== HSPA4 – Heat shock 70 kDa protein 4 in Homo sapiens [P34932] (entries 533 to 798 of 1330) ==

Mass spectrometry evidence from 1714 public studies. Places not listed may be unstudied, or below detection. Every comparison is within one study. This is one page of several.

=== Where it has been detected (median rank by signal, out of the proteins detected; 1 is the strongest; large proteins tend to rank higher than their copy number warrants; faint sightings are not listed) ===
- lung endothelial cells  rank 500 of 8500 (1 study)
- U-87 MG cells  rank 390 of 5200 (4 studies, 180 to 800)
- MCF7-TR cells  rank 190 of 1300 (1 study)
- ACH-3P cells  rank 280 of 2600 (1 study)
- SK-HEP-1 cells  rank 330 of 3600 (1 study)
- blood outgrowth endothelial cells  rank 500 of 8300 (1 study)
- HCC1937 cells  rank 350 of 4100 (1 study)
- lung microvascular endothelial cells  rank 370 of 4600 (1 study)
- epidermis of skin equivalent  rank 330 of 3700 (1 study)
- paraganglioma  rank 330 of 3500 (1 study)
- CA1 region of hippocampus  rank 410 of 5300 (1 study)
- liver endothelial cells  rank 520 of 8400 (1 study)
- CaOV3 cells  rank 400 of 5000 (1 study)
- SUP-T1 cells  rank 290 of 2700 (2 studies, 120 to 470)
- neuroepithelial stem cells  rank 320 of 3200 (1 study)
- BT40 cells  rank 380 of 4600 (1 study)
- MDA-MB-436 cells  rank 230 of 1600 (1 study)
- LN-18 cells  rank 270 of 2300 (1 study)
- SK-N-BE(2)-C cells  rank 390 of 4700 (1 study)
- EGI-1 cells  rank 440 of 5800 (1 study)
- ES-2 cells  rank 400 of 4800 (1 study)
- occipital cortex  rank 360 of 3800 (1 study)
- memory T cells  rank 430 of 5500 (1 study)
- tumor interstitial fluid  rank 220 of 1400 (2 studies, 110 to 320)
- OPM-2 cells  rank 520 of 8100 (1 study)
- bone marrow reticulocytes  rank 240 of 1700 (1 study)
- dentate gyrus  rank 410 of 4900 (1 study)
- tumor-associated macrophages  rank 400 of 4700 (2 studies, 340 to 460)
- honeycomb cyst airway  rank 350 of 3500 (1 study)
- macrophages  rank 360 of 3600 (2 studies, 260 to 450)
- HGEK-16 gingival keratinocytes (Homo sapiens with Aggregatibacter aphrophilus with Aggregatibacter actinomycetemcomitans)  rank 340 of 3300 (1 study)
- iPSC-derived neural stem cells  rank 230 of 1500 (1 study)
- myoblasts (Homo sapiens with Zika virus)  rank 340 of 3300 (1 study)
- RPE1 cells  rank 330 of 3000 (5 studies, 81 to 440)
- colorectal cancer organoids  rank 410 of 4600 (4 studies, 66 to 510)
- amygdala  rank 250 of 1700 (1 study)
- left atrium  rank 440 of 5300 (1 study)
- monocyte-derived mature dendritic cells  rank 380 of 3900 (1 study)
- metastatic pancreatic ductal adenocarcinoma tumor  rank 500 of 7000 (1 study)
- HBLAK cells  rank 300 of 2400 (1 study)
- circulating osteoprogenitor cells  rank 320 of 2900 (1 study)
- bone marrow leukemic blasts  rank 280 of 2200 (1 study)
- lung tumor  rank 420 of 4700 (5 studies, 100 to 540)
- AC16 cells  rank 490 of 6500 (2 studies, 350 to 640)
- red blood cells  rank 140 of 550 (7 studies, 65 to 180)
- leukemic stem/progenitor cells  rank 540 of 7800 (1 study)
- HFF-1 cells  rank 420 of 4700 (4 studies, 320 to 500)
- synovial fibroblasts  rank 290 of 2200 (3 studies, 250 to 630)
- QH cells  rank 370 of 3500 (1 study)
- 3D intestinal model  rank 200 of 1100 (1 study)
- monocyte-derived mature dendritic cells (Homo sapiens with Human alphaherpesvirus 2)  rank 390 of 3900 (1 study)
- decidua  rank 270 of 1900 (1 study)
- Huh7 cells (Homo sapiens with Poliovirus)  rank 260 of 1800 (1 study)
- differentiated neurons  rank 350 of 3200 (1 study)
- TIG-3 cells  rank 510 of 6700 (1 study)
- retina  rank 400 of 4100 (2 studies, 120 to 670)
- iPSC-derived microglia  rank 430 of 4800 (4 studies, 120 to 520)
- gingival fibroblasts (Homo sapiens with Human alphaherpesvirus 1)  rank 450 of 5200 (1 study)
- SEM cells  rank 570 of 8100 (1 study)
- HSC-6 cells  rank 360 of 3200 (1 study)
- colon mucosa  rank 380 of 3700 (4 studies, 340 to 440)
- patient-derived glioblastoma cells  rank 400 of 4100 (1 study)
- nasal mucosa  rank 400 of 4000 (1 study)
- WaGa cells (Homo sapiens with Merkel cell polyomavirus)  rank 410 of 4200 (1 study)
- Huh7 cells (Homo sapiens with Zika virus)  rank 270 of 1800 (1 study)
- MUTZ-3 cells  rank 410 of 4200 (1 study)
- HaCaT cells  rank 320 of 2500 (9 studies, middle half 200 to 360)
- HGEK-16 gingival keratinocytes (Homo sapiens with Aggregatibacter actinomycetemcomitans)  rank 370 of 3300 (1 study)
- hepatic stellate cells  rank 510 of 6400 (1 study)
- hepatocyte-like cells  rank 370 of 3300 (1 study)
- hCMEC/D3 cells  rank 470 of 5500 (2 studies, 440 to 510)
- CHP-212 cells  rank 280 of 1900 (1 study)
- HD-MB03 cells  rank 420 of 4300 (2 studies, 340 to 500)
- 3D intestinal model (Homo sapiens with Entamoeba histolytica)  rank 230 of 1200 (1 study)
- iPSC-derived neural stem cells (Homo sapiens with Dengue virus)  rank 250 of 1500 (1 study)
- mobilized peripheral blood CD34+ cells  rank 600 of 8300 (1 study)
- IGROV1 cells  rank 470 of 5200 (1 study)
- MOLM-13 cells  rank 460 of 4800 (4 studies, 210 to 700)
- KURAMOCHI cells  rank 470 of 5100 (1 study)
- HGEK-16 gingival keratinocytes  rank 370 of 3100 (1 study)
- bone marrow mesenchymal stromal cells  rank 460 of 4800 (2 studies, 290 to 630)
- hTERT-BJ-5ta fibroblasts  rank 320 of 2300 (1 study)
- prostate  rank 340 of 2500 (4 studies, 270 to 1200)
- breast tumor  rank 410 of 3700 (8 studies, middle half 270 to 730)
- cytotrophoblast progenitor cells  rank 360 of 2900 (1 study)
- SNU-387 cells  rank 530 of 6300 (2 studies, 520 to 540)
- Huh7 xenograft tumor (Homo sapiens with Mus musculus)  rank 450 of 4400 (1 study)
- SK-BR-3 cells  rank 500 of 5600 (3 studies, 310 to 660)
- hepatic progenitor cells  rank 390 of 3400 (1 study)
- OE19 cells  rank 390 of 3200 (1 study)
- neutrophils  rank 380 of 3100 (4 studies, 77 to 870)
- coronary artery endothelial cells  rank 430 of 3900 (4 studies, 170 to 530)
- AML blasts  rank 520 of 5800 (2 studies, 370 to 660)
- iPSC-derived macrophages  rank 460 of 4500 (4 studies, 250 to 590)
- colon submucosa/wall  rank 380 of 3000 (1 study)
- adipocytes  rank 420 of 3700 (2 studies, 200 to 650)
- tear fluid and conjunctival cells  rank 230 of 1100 (1 study)
- regulatory T cells  rank 380 of 3100 (1 study)
- HMEC-1 cells  rank 400 of 3300 (1 study)
- iPSC-derived neural stem cells (Homo sapiens with Zika virus)  rank 270 of 1500 (1 study)
- conventional CD4+ T cells  rank 380 of 3000 (1 study)
- monocyte-derived dendritic cells  rank 320 of 2100 (1 study)
- VM-Cub-1 cells  rank 340 of 2400 (1 study)
- dermal fibroblasts  rank 510 of 5300 (10 studies, middle half 300 to 690)
- placental villi  rank 400 of 3200 (1 study)
- blood platelets  rank 360 of 2600 (4 studies, 180 to 590)
- RH36 cells  rank 460 of 4300 (1 study)
- Burkitt lymphoma tumor  rank 490 of 4900 (1 study)
- brainstem  rank 450 of 4000 (1 study)
- cardiac fibroblasts  rank 400 of 3200 (2 studies, 240 to 560)
- craniopharyngioma  rank 430 of 3600 (1 study)
- cholangiocytes  rank 620 of 7500 (1 study)
- pancreatic tumor epithelium  rank 400 of 3200 (1 study)
- blood  rank 220 of 950 (3 studies, 190 to 250)
- CD3+ T cells  rank 400 of 3100 (1 study)
- intestinal organoid monolayers (Homo sapiens with microbial community)  rank 570 of 6300 (1 study)
- AML cells  rank 550 of 5800 (4 studies, 80 to 820)
- peripheral blood AML blasts  rank 540 of 5500 (1 study)
- neural retina  rank 210 of 810 (1 study)
- B-ALL cells  rank 310 of 1800 (1 study)
- glioblastoma stem cells  rank 390 of 2900 (2 studies, 140 to 640)
- iPSC-derived midbrain dopaminergic neurons  rank 600 of 6800 (2 studies, 420 to 780)
- lymph node perfusate  rank 280 of 1500 (1 study)
- naive T cells  rank 540 of 5400 (1 study)
- medulloblastoma tumor  rank 670 of 8300 (1 study)
- LGG275 astrocytoma cells  rank 530 of 5300 (1 study)
- MDA-MB-415 cells  rank 470 of 4000 (1 study)
- EBC-1 cells  rank 520 of 5000 (2 studies, 350 to 690)
- epithelial cells  rank 390 of 2900 (1 study)
- nasal secretions  rank 280 of 1400 (1 study)
- HMC3 cells  rank 670 of 8100 (2 studies, 240 to 1100)
- BE(2)-C cells  rank 550 of 5400 (2 studies, 370 to 740)
- umbilical cord blood  rank 350 of 2200 (1 study)
- meningioma  rank 250 of 1100 (3 studies, 200 to 310)
- olfactory bulb  rank 420 of 3000 (2 studies, 230 to 600)
- naive B cells  rank 430 of 3300 (2 studies, 300 to 560)
- PeTa cells  rank 460 of 3700 (1 study)
- induced hepatocytes  rank 590 of 5900 (1 study)
- ocular surface  rank 310 of 1600 (1 study)
- H1975 cells  rank 420 of 3000 (1 study)
- activated CD4+ T cells  rank 460 of 3400 (1 study)
- VL-17A cells  rank 610 of 6100 (1 study)
- liver metastasis  rank 650 of 7000 (1 study)
- colon organoids  rank 450 of 3300 (3 studies, 200 to 500)
- adrenal gland  rank 620 of 6300 (3 studies, 580 to 730)
- IMR-90 cells  rank 680 of 7500 (1 study)
- frontal lobe  rank 430 of 3000 (1 study)
- bronchoalveolar lavage fluid (Homo sapiens with Severe acute respiratory syndrome coronavirus 2)  rank 210 of 720 (1 study)
- ascending colon  rank 380 of 2300 (1 study)
- substantia nigra  rank 450 of 3200 (4 studies, 190 to 640)
- upper respiratory tract swabs (Homo sapiens with Severe acute respiratory syndrome coronavirus 2)  rank 280 of 1200 (1 study)
- NCI-H23 cells  rank 590 of 5400 (2 studies, 180 to 1000)
- adipose tissue mast cells  rank 440 of 3000 (1 study)
- oral squamous cell carcinoma tissue  rank 330 of 1700 (1 study)
- cerebellum  rank 490 of 3700 (5 studies, 190 to 820)
- limbal epithelial stem cells  rank 520 of 4100 (1 study)
- left ventricle  rank 580 of 5000 (5 studies, 420 to 1400)
- temporal cortex  rank 560 of 4800 (2 studies, 490 to 630)
- placental villi (Homo sapiens with Zika virus)  rank 460 of 3200 (1 study)
- skin mast cells  rank 450 of 2900 (1 study)
- HCT-15 cells  rank 640 of 5900 (2 studies, 260 to 1000)
- blood neutrophils  rank 510 of 3800 (9 studies, middle half 370 to 970)
- bone marrow mesenchymal progenitor cells  rank 490 of 3500 (1 study)
- KM12 cells  rank 620 of 5500 (2 studies, 85 to 1200)
- colon goblet cells  rank 690 of 6800 (1 study)
- RT-112 cells  rank 430 of 2600 (2 studies, 120 to 730)
- high-grade glioma  rank 500 of 3500 (2 studies, 410 to 590)
- cerebral thrombus  rank 200 of 530 (1 study)
- embryo  rank 290 of 1200 (1 study)
- Huh7 cells (Homo sapiens with Dengue virus)  rank 360 of 1800 (1 study)
- pancreatic ductal adenocarcinoma xenograft (Homo sapiens with Mus musculus)  rank 450 of 2800 (1 study)
- brown adipocytes  rank 470 of 3100 (1 study)
- kidney organoids  rank 530 of 3800 (2 studies, 390 to 680)
- CD8+ CAR-T cells  rank 690 of 6400 (1 study)
- white matter  rank 390 of 2000 (6 studies, 120 to 780)
- epidermis  rank 400 of 2100 (4 studies, 290 to 760)
- stem cell-derived islets  rank 600 of 4700 (1 study)
- monocyte-derived macrophages  rank 550 of 3900 (10 studies, middle half 300 to 710)
- CD8+ T cells  rank 430 of 2400 (4 studies, 220 to 840)
- C3A cells  rank 520 of 3400 (1 study)
- CD4+ CAR-T cells  rank 640 of 5100 (1 study)
- sperm  rank 520 of 3300 (8 studies, middle half 340 to 630)
- induced regulatory T cells  rank 530 of 3500 (1 study)
- bone marrow  rank 560 of 3800 (2 studies, 310 to 810)
- motor cortex  rank 500 of 3000 (1 study)
- ileum  rank 550 of 3500 (1 study)
- small airway  rank 470 of 2600 (1 study)
- left atrial appendage  rank 430 of 2200 (1 study)
- dermis  rank 440 of 2300 (3 studies, 410 to 1200)
- platelets  rank 520 of 3100 (7 studies, 220 to 880)
- KGN cells  rank 600 of 4100 (3 studies, 220 to 720)
- lung adenocarcinoma cells  rank 710 of 5600 (3 studies, 160 to 720)
- striatum  rank 270 of 840 (1 study)
- intermediate monocytes  rank 610 of 4100 (1 study)
- spleen  rank 540 of 3200 (1 study)
- cortical plate  rank 480 of 2600 (1 study)
- gingival crevicular fluid (Homo sapiens with microbial community)  rank 480 of 2500 (1 study)
- thyroid gland  rank 620 of 4100 (2 studies, 300 to 930)
- skin  rank 560 of 3400 (11 studies, middle half 400 to 750)
- olfactory neuroepithelial cells  rank 520 of 2900 (1 study)
- prostate cancer organoids  rank 810 of 7100 (1 study)
- aortic smooth muscle cells  rank 700 of 5300 (1 study)
- transplanted colon organoids  rank 660 of 4700 (1 study)
- cerebellar white matter  rank 290 of 890 (1 study)
- CD8+ T cell clones  rank 520 of 2800 (1 study)
- pancreatic tumor stroma  rank 430 of 1900 (1 study)
- cardiac organoids  rank 720 of 5200 (2 studies, 620 to 820)
- H441 cells  rank 870 of 7600 (3 studies, 760 to 1600)
- maternal-fetal contact region  rank 350 of 1200 (1 study)
- subplate  rank 290 of 830 (1 study)
- HFF-1 cells (Homo sapiens with Monkeypox virus)  rank 550 of 3000 (1 study)
- aortic valve  rank 620 of 3800 (1 study)
- HK-2 cells  rank 690 of 4600 (2 studies, 340 to 1000)
- cerebellar cortex  rank 340 of 1100 (2 studies, 310 to 380)
- infrarenal aorta  rank 490 of 2300 (1 study)
- jejunal enteroids  rank 840 of 6700 (1 study)
- urinary bladder  rank 570 of 3100 (2 studies, 400 to 740)
- ReN-derived astrocytes  rank 500 of 2300 (1 study)
- 1411H cells  rank 470 of 2100 (1 study)
- OCI cells  rank 550 of 2900 (1 study)
- testicular peritubular cells  rank 520 of 2600 (2 studies, 300 to 740)
- sonicate fluid  rank 440 of 1900 (2 studies, 340 to 560)
- HFF cells infected with parasites (Toxoplasma gondii with Homo sapiens)  rank 650 of 4000 (1 study)
- exocrine pancreas parenchyma  rank 510 of 2500 (1 study)
- adrenal medulla  rank 510 of 2400 (1 study)
- AMO-1 cells  rank 650 of 3900 (2 studies, 250 to 1100)
- articular chondrocytes  rank 650 of 4000 (2 studies, 490 to 820)
- perirhinal cortex  rank 730 of 4900 (1 study)
- colorectal tumor  rank 660 of 4000 (5 studies, 260 to 770)
- alveolar type 2 epithelial cells  rank 530 of 2600 (1 study)
- colon  rank 690 of 4300 (9 studies, middle half 560 to 860)
- saliva (microbial community with Homo sapiens)  rank 350 of 1100 (1 study)
- cardiac microtissue  rank 610 of 3300 (1 study)
- chorionic villi  rank 360 of 1100 (2 studies, 190 to 530)
- adipose-derived stem cells  rank 590 of 3100 (1 study)
- SCC-25 cells  rank 610 of 3300 (1 study)
- arterial media  rank 280 of 670 (1 study)
- heart left ventricle  rank 600 of 3100 (5 studies, 180 to 1100)
- epithelium overlying fibroblastic foci  rank 550 of 2500 (1 study)
- tear fluid  rank 570 of 2700 (6 studies, 170 to 690)
- tonsil  rank 660 of 3600 (2 studies, 610 to 710)
- HEK293T cells (Homo sapiens with Human immunodeficiency virus 2)  rank 320 of 820 (1 study)
- differentiated SH-SY5Y cells  rank 400 of 1300 (1 study)
- esophagus  rank 580 of 2800 (6 studies, 120 to 1200)
- monocytes  rank 600 of 2900 (4 studies, 280 to 820)
- prostate tumor orthograft (Homo sapiens with Mus musculus)  rank 610 of 3000 (1 study)
- vertebra  rank 850 of 5700 (1 study)
- B cells  rank 600 of 2900 (3 studies, 74 to 660)
- CuFi-5 cells  rank 680 of 3700 (1 study)
- pheochromocytoma cells  rank 680 of 3600 (1 study)
- fibroblastic foci  rank 590 of 2700 (1 study)
- pancreas  rank 680 of 3600 (6 studies, 460 to 1100)
- teratoma  rank 670 of 3400 (1 study)
- mural thrombus  rank 480 of 1700 (1 study)
- carotid atherosclerotic plaque  rank 630 of 3000 (2 studies, 370 to 890)
- saliva  rank 290 of 650 (8 studies, middle half 190 to 350)
- diffuse intrinsic pontine glioma cells  rank 590 of 2600 (1 study)
- dorsal subventricular zone  rank 320 of 770 (1 study)
- lung  rank 660 of 3200 (10 studies, middle half 340 to 760)
- oral squamous cell carcinoma  rank 780 of 4600 (1 study)
- intervertebral disc (Homo sapiens with Mycobacterium tuberculosis)  rank 440 of 1400 (1 study)
- breast  rank 610 of 2600 (5 studies, 220 to 970)
- ventricular zone  rank 600 of 2600 (1 study)
- H1944 cells  rank 620 of 2700 (1 study)
- urine  rank 540 of 2000 (3 studies, 440 to 750)
- skeletal muscle  rank 560 of 2100 (16 studies, middle half 460 to 810)